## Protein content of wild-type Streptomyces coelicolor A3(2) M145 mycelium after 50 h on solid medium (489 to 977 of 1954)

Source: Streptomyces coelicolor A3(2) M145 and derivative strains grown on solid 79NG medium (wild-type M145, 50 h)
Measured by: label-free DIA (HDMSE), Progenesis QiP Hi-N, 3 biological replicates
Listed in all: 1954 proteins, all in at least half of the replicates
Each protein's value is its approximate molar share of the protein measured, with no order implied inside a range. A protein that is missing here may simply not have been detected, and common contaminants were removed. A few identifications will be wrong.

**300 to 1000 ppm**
gene	protein
acd	Acyl-CoA dehydrogenase
acdH2	Acyl-CoA dehydrogenase
aceB1	Malate synthase
aceE3	Pyruvate dehydrogenase E1 component
actVA4	Rhodanese domain-containing protein
acyP	Acylphosphatase
adk	Adenylate kinase
afsQ1	Transcriptional regulatory protein AfsQ1
ahpD	Alkyl hydroperoxide reductase AhpD
alaS	Alanine--tRNA ligase
apeB	Probable M18 family aminopeptidase 2
argS	Arginine--tRNA ligase
aroA1	3-phosphoshikimate 1-carboxyvinyltransferase 1
aroB	3-dehydroquinate synthase
aroH	Phospho-2-dehydro-3-deoxyheptonate aldolase
asd	Aspartate-semialdehyde dehydrogenase
atrA	Secreted protein
bldB	Regulator_ BldB
bldKD	BldKD_ putative ABC transporter intracellular ATPase subunit
bldKE	Peptide transport system ATP-binding subunit
cdaPS2	CDA peptide synthetase II
clsA	Cardiolipin synthase (CMP-forming)
cpfC	Coproporphyrin III ferrochelatase
cprA	Transcriptional regulator
cutR	Transcriptional regulatory protein CutR
cvnA12	Membrane protein
cvnA2	Membrane protein SC1C2.21c
cvnA9	Integral membrane protein
cvnB9	Roadblock/LAMTOR2 domain-containing protein
cydA	Cytochrome oxidase subunit I
cysS	Cysteine--tRNA ligase
dao	D-amino-acid oxidase
dapD	2,3,4,5-tetrahydropyridine-2,6-dicarboxylate N-succinyltransferase
desR	DmdR1 protein
dnaJ1	Chaperone protein DnaJ 1
dxr	1-deoxy-D-xylulose 5-phosphate reductoisomerase
dxs2	1-deoxy-D-xylulose-5-phosphate synthase 2
efp	Elongation factor P
egtD	Histidine N-alpha-methyltransferase
f42a	F42a
fabD	Malonyl CoA:acyl carrier protein malonyltransferase
fabF	3-oxoacyl-[acyl-carrier-protein] synthase 2
fabG	3-oxoacyl-[acyl-carrier-protein] reductase
fbiA	Phosphoenolpyruvate transferase
fmt	Methionyl-tRNA formyltransferase
folK	2-amino-4-hydroxy-6-hydroxymethyldihydropteridine diphosphokinase
fpgS	Folylpolyglutamate synthase
ftsE	Cell division ATP-binding protein FtsE
ftsZ	Cell division protein FtsZ
galE2	UDP-glucose 4-epimerase
galK	Galactokinase
gatB	Aspartyl/glutamyl-tRNA(Asn/Gln) amidotransferase subunit B
gatD	Lipid II isoglutaminyl synthase (glutamine-hydrolyzing) subunit GatD
glgB1	1,4-alpha-glucan branching enzyme GlgB 1
glgP	glycogen phosphorylase
glmS	Glutamine--fructose-6-phosphate aminotransferase [isomerizing]
glmU	Bifunctional protein GlmU
glnA2	Gamma-glutamylpolyamine synthetase GlnA2
glnE	Bifunctional glutamine synthetase adenylyltransferase/adenylyl-removing enzyme
gluB	Glutamate binding protein
guaA	GMP synthase [glutamine-hydrolyzing]
gyrB	DNA gyrase subunit B
hasP	3-hydroxyasparagine phosphotransferase
hemE	Uroporphyrinogen decarboxylase
hemL	Glutamate-1-semialdehyde 2,1-aminomutase
hflX	GTPase HflX
hisD	Histidinol dehydrogenase
hisH	Imidazole glycerol phosphate synthase subunit HisH
hisS	Histidine--tRNA ligase
hpf	Ribosome hibernation promoting factor
hprT	Hypoxanthine phosphoribosyltransferase
hutH	Histidine ammonia-lyase
hyuA	D-hydantoinase
idi	Isopentenyl-diphosphate Delta-isomerase
ilvC2	Ketol-acid reductoisomerase (NADP(+)) 2
ilvE	Probable branched-chain-amino-acid aminotransferase
ispD	2-C-methyl-D-erythritol 4-phosphate cytidylyltransferase
ispH	4-hydroxy-3-methylbut-2-enyl diphosphate reductase
jag	Jag
kbl	2-amino-3-ketobutyrate coenzyme A ligase
khpA	RNA-binding protein KhpA
kynA	Tryptophan 2_3-dioxygenase
lepA	Elongation factor 4
lgt1	Phosphatidylglycerol--prolipoprotein diacylglyceryl transferase 1
manA	mannose-6-phosphate isomerase
mca	Mycothiol S-conjugate amidase
metG	Methionine--tRNA ligase
metZ	Methyltransferase
mshC	L-cysteine:1D-myo-inositol 2-amino-2-deoxy-alpha-D-glucopyranoside ligase
mutA	Methylmalonyll-CoA mutase
ngcE	Diacetylchitobiose binding protein NgcE
nnrE	Bifunctional NAD(P)H-hydrate repair enzyme
nuoB1	NADH-quinone oxidoreductase subunit B 1
nuoC	NADH-quinone oxidoreductase subunit C
nusA	Transcription termination/antitermination protein NusA
opuAA	Glycine betaine transport ATP-binding protein
ORF4	Oxidoreductase
paaB	Phenylacetic acid degradation protein PaaB
pccB	Propionyl-CoA carboxylase complex B subunit
pfkA2	ATP-dependent 6-phosphofructokinase 2
pgi2	Glucose-6-phosphate isomerase 2
pglX	Adenine-specific methyltransferase PglX
pksC	Serine/threonine-protein kinase PksC
ppa	Inorganic pyrophosphatase
ppgK	Polyphosphate glucokinase
prfB	Peptide chain release factor 2
priA	Phosphoribosyl isomerase A
proA	Gamma-glutamyl phosphate reductase
proS	Proline--tRNA ligase
prs	Ribose-phosphate pyrophosphokinase
prsH	Anti-sigma factor
pta	Phosphate acetyltransferase
purF	Amidophosphoribosyltransferase
purH	Bifunctional purine biosynthesis protein PurH
purL	Phosphoribosylformylglycinamidine synthase subunit PurL
purS	Phosphoribosylformylglycinamidine synthase subunit PurS
pyc	Pyruvate carboxylase
pyk2	Pyruvate kinase
pyrE	Orotate phosphoribosyltransferase
pyrG	CTP synthase
pyrH	Uridylate kinase
rbpA	RNA polymerase-binding protein RbpA
recN	DNA repair protein RecN
redY	RedY protein
rnj	Ribonuclease J
rpe	Ribulose-phosphate 3-epimerase
rplU	Large ribosomal subunit protein bL21
rpmA	Large ribosomal subunit protein bL27
rpmC	Large ribosomal subunit protein uL29
rpmF1	Large ribosomal subunit protein bL32A
rpoZ	DNA-directed RNA polymerase subunit omega
rpsP	Small ribosomal subunit protein bS16
rpsQ	Small ribosomal subunit protein uS17
rsmA	Ribosomal RNA small subunit methyltransferase A
rsmI	Ribosomal RNA small subunit methyltransferase I
scbR	Gamma-butyrolactone binding protein
SCE29.0	Hydrolase
SCF91.05c	Zinc-containing dehydrogenase
SCO0242	VOC domain-containing protein
SCO0260	ABM domain-containing protein
SCO0297	Secreted protein
SCO0315	Decarboxylase
SCO0385	Membrane protein
SCO0386	Asparagine synthetase
SCO0398	Glycosyl transferase
SCO0462	2-dehydropantoate 2-reductase
SCO0465	Non-heme chloroperoxidase (Chloride peroxidase)
SCO0494	Iron-siderophore binding lipoprotein
SCO0608	Regulatory protein
SCO0683	Roadblock/LAMTOR2 domain-containing protein
SCO0731	Transferase
SCO0740	Hydrolase
SCO0763	Oxidoreductase
SCO0788	Uncharacterized protein
SCO0797	Integral membrane protein
SCO0804	PIG-L family deacetylase
SCO0805	Prolyl aminopeptidase
SCO0955	Uncharacterized protein
SCO0977	N-acetyltransferase domain-containing protein
SCO1008	HTH arsR-type domain-containing protein
SCO1073	Hydrogenase
SCO1082	Electron transfer flavoprotein_ beta subunit
SCO1087	Aldolase
SCO1155	Roadblock/LAMTOR2 domain-containing protein
SCO1163	ER-bound oxygenase mpaB/mpaB'/Rubber oxygenase catalytic domain-containing protein
SCO1304	CoA-binding domain-containing protein
SCO1340	DinB family protein
SCO1371	Oxidoreductase
SCO1384	FHA domain-containing protein
SCO1395	MutT-like protein
SCO1414	Ankyrin-like protein
SCO1424	Amidohydrolase 3 domain-containing protein
SCO1469	Peptidase S1 domain-containing protein
SCO1526	Acyltransferase
SCO1545	Acetyltransferase
SCO1546	Aminotransferase
SCO1548	Transcription factor zinc-finger domain-containing protein
SCO1563	Acetyltransferase
SCO1568	TetR-family transcriptional regulator
SCO1591	3-hydroxyacyl-CoA dehydrogenase
SCO1602	SseB protein N-terminal domain-containing protein
SCO1626	Cytochrome P450
SCO1651	tRNA (adenine(58)-N(1))-methyltransferase TrmI
SCO1666	Phosphatase
SCO1669	ATP/GTP-binding protein
SCO1699	Transcriptional regulator
SCO1705	Alcohol dehydrogenase (Zinc-binding)
SCO1775	Nudix hydrolase domain-containing protein
SCO1788	GCN5-related N-acetyltransferase-like domain-containing protein
SCO1806	ABC transporter ATP-binding protein
SCO1831	Oxidoreductase
SCO1857	Bifunctional protein (CbiGH)
SCO1858	Sirohydrochlorin chelatase
SCO1868	Aminotransferase class V domain-containing protein
SCO1870	DUF1349 domain-containing protein
SCO1938	Glucose-6-phosphate dehydrogenase assembly protein OpcA
SCO1964	Export associated protein
SCO2011	Branched chain amino acid transport ATP-binding protein
SCO2015	Nucleotidase
SCO2094	Regulatory protein
SCO2100	Transcriptional regulator
SCO2121	Two-component system sensor kinase
SCO2122	Phospholipid/glycerol acyltransferase domain-containing protein
SCO2129	SRPBCC family protein
SCO2140	Transcriptional regulator
SCO2158	Kinase
SCO2168	PspA/IM30 family protein
SCO2172	Mtc1 family protein
SCO2204	Winged helix DNA-binding domain-containing protein
SCO2225	Isomerase
SCO2279	DNA primase/polymerase bifunctional N-terminal domain-containing protein
SCO2300	C4-type zinc ribbon domain-containing protein
SCO2338	O-methyltransferase
SCO2339	FHA domain-containing protein
SCO2370	DUF3052 domain-containing protein
SCO2386	PucR family transcriptional regulator
SCO2407	Aldose 1-epimerase
SCO2439	Calcium-binding protein
SCO2444	Fatty acid synthase
SCO2447	Trypsin-co-occurring domain-containing protein
SCO2529	Neutral metalloproteinase
SCO2590	Glycosyltransferase
SCO2591	Secreted protein
SCO2592	Exopolysaccharide phosphotransferase SCO2592
SCO2593	Uncharacterized protein
SCO2602	TIR domain-containing protein
SCO2668	VWFA domain-containing protein
SCO2837	Secreted protein
SCO2883	Cytochrome P450
SCO2911	MoaD/ThiS family protein
SCO2920	Secreted protease
SCO2978	Secreted protein
SCO2986	Organic hydroperoxide resistance protein
SCO3008	Two-component system response regulator
SCO3026	Bifunctional glucose-6-phosphate/mannose-6-phosphate isomerase C-terminal domain-containing protein
SCO3052	UDP-glucose 6-dehydrogenase
SCO3053	Secreted esterase
SCO3058	Dipeptidase
SCO3063	Two-component system reponse regulator
SCO3077	Cystathionine beta-synthase
SCO3079	Thiolase
SCO3089	ABC transporter ATP-binding protein
SCO3093	Hydrolase
SCO3101	Lipoprotein
SCO3147	ABC transporter ATP-binding subunit
SCO3188	Purine nucleoside phosphorylase
SCO3227	Aminotransferase
SCO3228	Glycolate oxidase
SCO3239	Hydrolase TatD
SCO3289	Large membrane protein
SCO3307	SAM-dependent methyltransferase
SCO3317	Uroporphyrin-III C-methyltransferase/uroporphyrinogen-III synthase
SCO3322	Membrane protein
SCO3369	Large ATP-binding protein
SCO3477	Dehydrogenase
SCO3478	Dehydrogenase
SCO3485	LacI-family transcriptional regulator
SCO3571	Transcriptional regulator
SCO3575	Endoribonuclease L-PSP/chorismate mutase-like domain-containing protein
SCO3608	Uncharacterized protein
SCO3674	Sensor kinase
SCO3791	VWFA domain-containing protein
SCO3793	Bacterial Pleckstrin homology domain-containing protein
SCO3800	Acyl-CoA dehydrogenase
SCO3807	Hydrolase
SCO3808	Maleylpyruvate isomerase family mycothiol-dependent enzyme
SCO3823	Quinone oxidoreductase
SCO3844	Secreted protein
SCO3845	PPM-type phosphatase domain-containing protein
SCO3859	DNA-binding protein
SCO3903	Alanine racemase N-terminal domain-containing protein
SCO3951	Luciferase-like domain-containing protein
SCO3959	Possible integral membrane protein
SCO3974	DUF5926 domain-containing protein
SCO4013	Secreted penicillin-binding protein
SCO4026	ATP binding protein
SCO4036	Uncharacterized protein SCO4036
SCO4039	tRNA adenosine deaminase-associated protein
SCO4043	Type II toxin-antitoxin system VapB family antitoxin
SCO4058	ATPase
SCO4113	FAD dependent oxidoreductase domain-containing protein
SCO4118	TetR-family transcriptional regulator
SCO4175	Uncharacterized protein
SCO4179	Ferric nitrobindin-like protein
SCO4181	Aminomethyltransferase folate-binding domain-containing protein
SCO4198	DNA-binding protein
SCO4238	Guanyltransferase
SCO4290	Possible trehalose-phosphate synthase
SCO4298	Carboxylic ester hydrolase
SCO4312	Metal-dependent HD superfamily phosphohydrolase
SCO4314	Mycothiol-dependent maleylpyruvate isomerase metal-binding domain-containing protein
SCO4321	Helicase XPB/Ssl2 N-terminal domain-containing protein
SCO4331	Molecular chaperone Hsp90
SCO4411	Calcium binding protein
SCO4417	Acetyltransferase
SCO4444	Glutathione peroxidase
SCO4471	Secreted protein
SCO4490	Decarboxylase SCD69.10
SCO4525	Uncharacterized protein
SCO4559	Electron transfer oxidoreductase
SCO4596	Two-component system response regulator
SCO4615	Integrase
SCO4792	Two-component system DNA-binding response regulator
SCO4884	Lipoprotein
SCO4895	ECF sigma factor
SCO4912	Aldehyde dehydrogenase
SCO4923	Nucleoside triphosphate pyrophosphatase
SCO4986	D-aminoacylase
SCO4990	RidA family protein
SCO5073	Oxidoreductase
SCO5087	Actinorhodin polyketide putative beta-ketoacyl synthase 1
SCO5088	Actinorhodin polyketide putative beta-ketoacyl synthase 2
SCO5144	Acyl CoA isomerase
SCO5152	Iron-sulfur cluster carrier protein
SCO5178	Sulfurylase
SCO5187	Glutaredoxin-like protein
SCO5195	TerD domain-containing protein
SCO5199	Zinc-dependent metalloprotease
SCO5265	Putative adhesin domain-containing protein
SCO5267	Uncharacterized protein
SCO5275	ATP/GTP binding protein
SCO5283	Two-component system response regulator
SCO5385	3-hydroxybutyryl-coA dehydrogenase
SCO5397	Large Ala/Glu-rich protein
SCO5398	VOC domain-containing protein
SCO5400	Transport system kinase
SCO5405	Transcriptional regulator
SCO5408	AIM24 family protein
SCO5464	SCO5464 protein ( SC3D11.21protein )
SCO5465	Pyrroline-5-carboxylate reductase catalytic N-terminal domain-containing protein
SCO5478	Oligopeptide transport system integral membrane protein
SCO5491	Cytokinin riboside 5'-monophosphate phosphoribohydrolase
SCO5535	Carboxyl transferase
SCO5550	Transcriptional regulator
SCO5570	DUF177 domain-containing protein
SCO5605	Uncharacterized protein
SCO5608	Cyanobacterial TRADD-N associated 2 transmembrane domain-containing protein
SCO5629	ATP /GTP-binding protein
SCO5655	Aminotransferase
SCO5660	Secreted peptidase
SCO5747	Regulatory protein
SCO5748	histidine kinase
SCO5759	Activator of Hsp90 ATPase homologue 1-like C-terminal domain-containing protein
SCO5783	RCK C-terminal domain-containing protein
SCO5809	Hydrolase
SCO5869	DUF3710 domain-containing protein
SCO6009	Solute-binding protein
SCO6076	Dipeptidase
SCO6078	Malto-oligosyltrehalose trehalohydrolase
SCO6109	Secreted hydrolase
SCO6148	Radical SAM protein
SCO6162	Two-component system response regulator
SCO6205	Dehydrogenase
SCO6264	Reductase
SCO6273	Type I polyketide synthase
SCO6278	Integral membrane transport protein
SCO6281	FAD-binding protein
SCO6310	Cytochrome P450
SCO6341	Exonuclease
SCO6411	Hydrolase
SCO6449	Dehydrogenase
SCO6488	Acyl-peptide hydrolase
SCO6493	VOC domain-containing protein
SCO6531	ATP/GTP binding protein
SCO6565	Transcriptional regulator
SCO6622	ATP/GTP binding protein
SCO6632	Lipoprotein
SCO6637	CBS domain-containing protein
SCO6660	Glucose-6-phosphate dehydrogenase assembly protein OpcA
SCO6732	3-hydroxyacyl-CoA dehydrogenase
SCO6753	Nucleotide sugar-1-phosphate transferase
SCO6772	Tyrosine specific protein phosphatases domain-containing protein
SCO6776	Metallo-beta-lactamase domain-containing protein
SCO6778	Transcriptional regulator
SCO6829	Oxidoreductase
SCO6968	Probable long-chain-fatty-acid-CoA ligase
SCO6977	Deoxyribose-phosphate aldolase
SCO6978	Carbohydrate kinase
SCO6979	Probable solute-binding lipoprotein
SCO7028	Sugar-binding lipoprotein
SCO7072	DhaL domain-containing protein
SCO7221	Polyketide synthase
SCO7269	DUF664 domain-containing protein
SCO7271	Ion channel subunit
SCO7319	Oxidoreductase
SCO7356	Oxidoreductase
SCO7417	Cytochrome P450-family protein
SCO7475	Phenylacetic acid degradation NADH oxidoreductase PaaE
SCO7523	Chaperone
SCO7554	LacI-family transcriptional regulator
SCO7580	SAM-dependent methyltransferase
SCO7617	SAM-dependent methyltransferase
SCO7653	Hypothetical fusion protein
SCO7655	Oxidoreductase
SCO7657	Secreted protein
SCO7765	Transcriptional regulator
SCP1.199c	Secreted esterase
serA	D-3-phosphoglycerate dehydrogenase
spaA	Probable starvation sensing protein
tap	Tripeptidyl aminopeptidase
thiC	Phosphomethylpyrimidine synthase
thrA	Homoserine dehydrogenase
thrC	Threonine synthase
tmk	Thymidylate kinase
trpC1	Indole-3-glycerol phosphate synthase 1
trpD1	Anthranilate phosphoribosyltransferase 1
tyrS	Tyrosine--tRNA ligase
valS	Valine--tRNA ligase
xyoA	Alditol oxidase
zwf3	6-phosphogluconate dehydrogenase_ decarboxylating

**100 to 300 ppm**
gene	protein name
ackA	Acetate kinase
acpS	Holo-[acyl-carrier-protein] synthase
allB	Allantoinase
cobT	Nicotinate-nucleotide--dimethylbenzimidazole phosphoribosyltransferase
ctaD1	Probable cytochrome c oxidase subunit 1-alpha
dapB	4-hydroxy-tetrahydrodipicolinate reductase
fbiB	Bifunctional F420 biosynthesis protein FbiB
ftsY	Signal recognition particle receptor FtsY
glyA	Serine hydroxymethyltransferase
ispG2	4-hydroxy-3-methylbut-2-en-1-yl diphosphate synthase (flavodoxin) 2
ligA1	DNA ligase 1
mqnA	Chorismate dehydratase
mqnC	Cyclic dehypoxanthine futalosine synthase
mqnE	Aminodeoxyfutalosine synthase
pgl	6-phosphogluconolactonase
rbfA	Ribosome-binding factor A
rplV	Large ribosomal subunit protein uL22
ruvA	Holliday junction branch migration complex subunit RuvA
SCO0204	LuxR family two-component response regulator
SCO0382	GDP-mannose 6-dehydrogenase
SCO0525	SAM-dependent methyltransferase
SCO0722	Hydrolase
SCO0996	Lipoprotein
SCO1116	Secreted protein
SCO1199	Oxidoreductase
SCO1702	Transcriptional regulator
SCO1750	Acyl CoA dehydrogenase
SCO1772	Partitioning or sporulation protein
SCO1794	UPF0098 protein SCO1794
SCO1856	Precorrin-6Y C5_15-methyltransferase
SCO1907	Uncharacterized protein
SCO1919	MIP18 family-like domain-containing protein
SCO2123	Esterase/lipase
SCO2127	Uncharacterized protein SCO2127
SCO2182	GntR-family transcriptional regulator
SCO2394	Secreted protein
SCO2520	Membrane protein
SCO2570	Secreted protein
SCO2750	Xylose isomerase-like TIM barrel domain-containing protein
SCO2795	Sugar binding secreted protein
SCO2900	Membrane protein
SCO2908	Metallo-beta-lactamase domain-containing protein
SCO2940	Oxidoreductase
SCO3111	ABC transport system ATP-binding protein
SCO3291	Regulatory protein
SCO3545	Transferase
SCO3548	Anti-sigma factor
SCO3652	Membrane protein
SCO3834	3-Hydroxyacyl-CoA dehydrogenase
SCO3941	Serine/threonineprotein kinase
SCO4231	Lipoprotein
SCO4277	Tellurium resistance protein
SCO4470	Phosphoglycerate mutase
SCO4514	Integral membrane protein
SCO4610	Integral membrane protein
SCO4677	Regulatory protein
SCO4687	Uncharacterized protein
SCO4732	Membrane protein
SCO4914	deoxyribose-phosphate aldolase
SCO5071	Hydroxylacyl-CoA dehydrogenase
SCO5161	Polymerase/histidinol phosphatase N-terminal domain-containing protein
SCO5172	Hydrolase
SCO5336	MutT-like protein
SCO5362	YrdC-like domain-containing protein
SCO5662	Aminodeoxyfutalosine deaminase
SCO5717	AAA domain-containing protein
SCO6124	Uncharacterized protein
SCO6216	Acyl-CoA thioesterase
SCO6255	Dehydrogenase
SCO6268	Histidine kinase
SCO6274	Type I polyketide synthase
SCO6289	Secreted oxidoreductase
SCO6291	Secreted oxidase
SCO6590	Secreted esterase
SCO6828	Secreted protein
SCO6982	Xylose isomerase-like TIM barrel domain-containing protein
SCO7076	histidine kinase
SCO7173	Transcriptional regulator
SCO7654	Oxidoreductase